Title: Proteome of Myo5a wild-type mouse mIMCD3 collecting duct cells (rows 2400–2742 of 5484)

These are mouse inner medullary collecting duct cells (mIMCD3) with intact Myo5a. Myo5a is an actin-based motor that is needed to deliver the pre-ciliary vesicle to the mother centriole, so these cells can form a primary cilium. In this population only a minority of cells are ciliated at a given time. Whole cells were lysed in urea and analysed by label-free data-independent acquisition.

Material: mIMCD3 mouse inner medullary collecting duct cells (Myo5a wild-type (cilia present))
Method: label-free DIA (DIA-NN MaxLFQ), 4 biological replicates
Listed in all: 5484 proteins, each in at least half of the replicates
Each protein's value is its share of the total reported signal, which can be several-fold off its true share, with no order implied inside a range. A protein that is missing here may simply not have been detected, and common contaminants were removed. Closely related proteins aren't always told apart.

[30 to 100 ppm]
Aak1 [Q3UHJ0]; Aatf [Q9JKX4]; Acad10 [Q8K370]; Acbd6 [Q9D061]; Acox1 [Q9R0H0]; Ado [Q6PDY2]; Adprs [Q8CG72]; Aldh5a1 [Q8BWF0]; Arid1b [E9Q4N7]; Arl6 [O88848]; Armc6 [Q8BNU0]; Armc8 [Q9DBR3]; Arpp19 [P56212]; Aspscr1 [Q8VBT9]; Atg5 [Q99J83].
Atg7 [Q9D906]; Atp6v0a1 [Q9Z1G4]; Aurkaip1 [Q9DCJ7]; Aurkb [O70126]; Babam1 [Q3UI43]; Bag3 [Q9JLV1]; Bcap31 [Q61335]; Bckdk [O55028]; Bcl7b [Q921K9]; Bloc1s2 [Q9CWG9]; Brcc3 [P46737]; Ca13 [Q9D6N1]; Cab39 [Q06138]; Carm1 [Q9WVG6]; Cbr3 [Q8K354].
Ccdc22 [Q9JIG7]; Ccn2 [P29268]; Ccnh [Q61458]; Ccs [Q9WU84]; Cdc42bpg [Q80UW5]; Cdh3 [P10287]; Cdk5rap3 [Q99LM2]; Cdkn1b [P46414]; Cdkn2a [Q64364]; Chmp6 [P0C0A3]; Cirbp [P60824]; Cks2 [P56390]; Clasp1 [Q80TV8]; Clybl [Q8R4N0]; Cmc1 [Q9CPZ8].
Cmtr1 [Q9DBC3]; Cnot3 [Q8K0V4]; Coasy [Q9DBL7]; Cobll1 [Q3UMF0]; Commd3 [Q63829]; Commd8 [Q9CZG3]; Cox19 [Q8K0C8]; Cpne3 [Q8BT60]; Crlf3 [Q9Z2L7]; Cryzl1 [Q921W4]; Csnk1a1 [Q8BK63]; Cul3 [Q9JLV5]; Cwc27 [Q3TKY6]; Cyp20a1 [Q8BKE6]; Dag1 [Q62165].
Dcaf13 [Q6PAC3]; Dcaf7 [P61963]; Dcp1a [Q91YD3]; Dctn6 [Q9WUB4]; Ddt [O35215]; Ddx47 [Q9CWX9]; Decr2 [Q9WV68]; Dennd10 [Q9D8N2]; Dhrs7b [Q99J47]; Dhx8 [A2A4P0]; Dimt1 [Q9D0D4]; Dmd [P11531]; Dock1 [Q8BUR4]; Dpf2 [Q61103]; Dpp7 [Q9ET22].
Dvl2 [Q60838]; Eif3j1/Eif3j2 [Q3UGC7]; Eipr1 [Q8K0G5]; Elp2 [Q91WG4]; Enpp4 [Q8BTJ4]; Epb41l1 [Q9Z2H5]; Erap1 [Q9EQH2]; Ergic3 [Q9CQE7]; Esrp1 [Q3US41]; Fads1 [Q920L1]; Fahd2a [Q3TC72]; Fam114a2 [Q8VE88]; Fam168a [Q8BGZ2]; Farp1 [F8VPU2]; Fbxo30 [Q8BJL1].
Fcho2 [Q3UQN2]; Fcsk [Q7TMC8]; Fkbp15 [Q6P9Q6]; Flot2 [Q60634]; Foxk1 [P42128]; Galk2 [Q68FH4]; Gins4 [Q99LZ3]; Gipc1 [Q9Z0G0]; Golph3l [Q8R088]; Gon4l [Q9DB00]; Gpc4 [P51655]; Grb7 [Q03160]; Grsf1 [Q8C5Q4]; Gsta4 [P24472]; Gtf2f2 [Q8R0A0].
Gtpbp1 [O08582]; Hdac3 [O88895]; Hdhd3 [Q9CYW4]; Hmgb3 [O54879]; Hmox2 [O70252]; Homer3 [Q99JP6]; Hsbp1 [Q9CQZ1]; Ikbip [Q9DBZ1]; Inf2 [Q0GNC1]; Ints2 [Q80UK8]; Ints3 [Q7TPD0]; Ints5 [Q8CHT3]; Ints7 [Q7TQK1]; Iscu [Q9D7P6]; Itch [Q8C863].
Itga1 [Q3V3R4]; Itga6 [Q61739]; Itgb4 [A2A863]; Itsn2 [Q9Z0R6]; Kank2 [Q8BX02]; Kif20a [P97329]; Kif3a [P28741]; Klc1 [O88447]; Knop1 [Q9Z2Q2]; Kntc1 [Q8C3Y4]; Lamb3 [Q61087]; Lamp2 [P17047]; Lancl1 [O89112]; Lbr [Q3U9G9]; Lrp1 [Q91ZX7].
Lrrc47 [Q505F5]; Lsm14a [Q8K2F8]; Ly75 [Q60767]; Lyar [Q08288]; Lzts2 [Q91YU6]; Macf1 [Q9QXZ0]; Man2b2 [O54782]; Manba [Q8K2I4]; Map3k3 [Q61084]; Mau2 [Q9D2X5]; Mcrip1 [Q3UGS4]; Med10 [Q9CXU0]; Med19 [Q8C1S0]; Med20 [Q9R0X0]; Med23 [Q80YQ2].
Mex3d [Q3UE17]; Mlkl [Q9D2Y4]; Mlst8 [Q9DCJ1]; Mprip [P97434]; Mrfap1 [Q9CQL7]; Mrpl20 [Q9CQL4]; Mrpl22 [Q8BU88]; Mrpl23 [O35972]; Mrpl44 [Q9CY73]; Mrpl9 [Q99N94]; Mrps21 [P58059]; Mta3 [Q924K8]; Nacc1 [Q7TSZ8]; Nagk [Q9QZ08]; Ndufa6 [Q9CQZ5].
Ndufb9 [Q9CQJ8]; Necap1 [Q9CR95]; Nherf2 [Q9JHL1]; Nit2 [Q9JHW2]; Nktr [P30415]; Nme7 [Q9QXL8]; Nol10 [Q5RJG1]; Nop14 [Q8R3N1]; Npepl1 [Q6NSR8]; Npnt [Q91V88]; Nrdc [Q8BHG1]; Nrf1 [Q9WU00]; Nsmce1 [Q9D720]; Nsmce3 [Q9CPR8]; Nt5dc1 [Q8C5P5].
Nup188 [Q6ZQH8]; Nusap1 [Q9ERH4]; Nxn [P97346]; Oxa1l [Q8BGA9]; Oxr1 [Q4KMM3]; Pald1 [P70261]; Patl1 [Q3TC46]; Pbk [Q9JJ78]; Pcyt1a [P49586]; Pdcd4 [Q61823]; Pea15 [Q62048]; Pepd [Q11136]; Pex14 [Q9R0A0]; Pex19 [Q8VCI5]; Pfkp [Q9WUA3].
Phldb2 [Q8K1N2]; Pih1d1 [Q9CQJ2]; Pitpnm1 [O35954]; Pmf1 [Q9CPV5]; Pola1 [P33609]; Poldip3 [Q8BG81]; Pole2 [O54956]; Polr2g [P62488]; Polr3c [Q9D483]; Pphln1 [Q8K2H1]; Ppil3 [Q9D6L8]; Ppm1a [P49443]; Ppp1r21 [Q3TDD9]; Ppp2r1b [Q7TNP2]; Ppp4r2 [Q0VGB7].
Ppt1 [O88531]; Praf2 [Q9JIG8]; Prc1 [Q99K43]; Prkag1 [O54950]; Prkrip1 [Q9CWV6]; Prps2 [Q9CS42]; Psmg4 [P0C7N9]; Ptcd3 [Q14C51]; Ptpa [P58389]; Ptpn2 [Q06180]; Ptprk [P35822]; UPF0461 protein C5orf24 homolog (Q80X32); Uncharacterized protein C6orf132 homolog (Q91Z58); Ashwin (Q922M7); Rab11fip1 [Q9D620].
Rab25 [Q9WTL2]; Rab8a [P55258]; Rab9a [Q9R0M6]; Rabep2 [Q91WG2]; Rabgap1 [A2AWA9]; Rabggta [Q9JHK4]; Rad1 [Q9QWZ1]; Rbm12 [Q8R4X3]; Rbm45 [Q8BHN5]; Rcor1 [Q8CFE3]; Rdh11 [Q9QYF1]; Rhot2 [Q8JZN7]; Rnf213 [E9Q555]; Rnf40 [Q3U319]; Rnpep [Q8VCT3].
Rpf1 [Q7TND5]; Rpf2 [Q9JJ80]; Rps24 [P62849]; Rraga [Q80X95]; Rtf1 [A2AQ19]; Sacm1l [Q9EP69]; Sars2 [Q9JJL8]; Sbds [P70122]; Scaf8 [Q6DID3]; Sccpdh [Q8R127]; Sec16a [E9QAT4]; Selenof [Q9ERR7]; Senp3 [Q9EP97]; Sf3b5 [Q923D4]; Sfswap [Q3USH5].
Shcbp1 [Q9Z179]; Shroom2 [A2ALU4]; Sin3a [Q60520]; Slc12a2 [P55012]; Slc12a7 [Q9WVL3]; Slc12a9 [Q99MR3]; Slc1a5 [P51912]; Smad4 [P97471]; Smc6 [Q924W5]; Snx5 [Q9D8U8]; Sorbs3 [Q9R1Z8]; Spart [Q8R1X6]; Spout1 [Q3UHX9]; Sptlc1 [O35704]; Sra1 [Q80VJ2].
Srp14 [P16254]; Stat1 [P42225]; Stat5b [P42232]; Strn4 [P58404]; Stx5 [Q8K1E0]; Stx7 [O70439]; Stxbp1 [O08599]; Sumf1 [Q8R0F3]; Suox [Q8R086]; Svil [Q8K4L3]; Syne2 [Q6ZWQ0]; Synrg [Q5SV85]; Taco1 [Q8K0Z7]; Tbc1d17 [Q8BYH7]; Tbcc [Q8VCN9].
Tead3 [P70210]; Ten1 [Q9D7K2]; Thumpd3 [P97770]; Timm10b [Q9WV96]; Tjap1 [Q9DCD5]; Tle3 [Q08122]; Tln2 [Q71LX4]; Tmed5 [Q9CXE7]; Tmem126a [Q9D8Y1]; Tmem165 [P52875]; Tns3 [Q5SSZ5]; Top3b [Q9Z321]; Tradd [Q3U0V2]; Triap1 [Q9D8Z2]; Trim24 [Q64127].
Trim25 [Q61510]; Trim33 [Q99PP7]; Triobp [Q99KW3]; Trmt10a [Q8C1Z8]; Tubgcp3 [P58854]; Twsg1 [Q9EP52]; Uap1 [Q91YN5]; Ube2c [Q9D1C1]; Urod [P70697]; Usp15 [Q8R5H1]; Usp4 [P35123]; Usp47 [Q8BY87]; Utp18 [Q5SSI6]; Utp20 [Q5XG71]; Vapb [Q9QY76].
Vcpip1 [Q8CDG3]; Vma22 [Q8VE99]; Vps16 [Q920Q4]; Vps26c [O35075]; Vps33a [Q9D2N9]; Vps45 [P97390]; Vps8 [Q0P5W1]; Vrk3 [Q8K3G5]; Vsig10 [D3YX43]; Vti1b [O88384]; Vwa5a [Q99KC8]; Wapl [Q65Z40]; Washc1 [Q8VDD8]; Washc3 [Q9CR27]; Wdhd1 [P59328].
Wdr33 [Q8K4P0]; Wdr5 [P61965]; Wfdc2 [Q9DAU7]; Xrcc4 [Q924T3]; Yipf3 [Q3UDR8]; Yipf4 [Q8C407]; Ythdc1 [E9Q5K9]; Zc2hc1a [Q8BJH1]; Zc3h4 [Q6ZPZ3]; Zc3hc1 [Q80YV2]; Zmym4 [A2A791]; Zpr1 [Q62384]; Zw10 [O54692].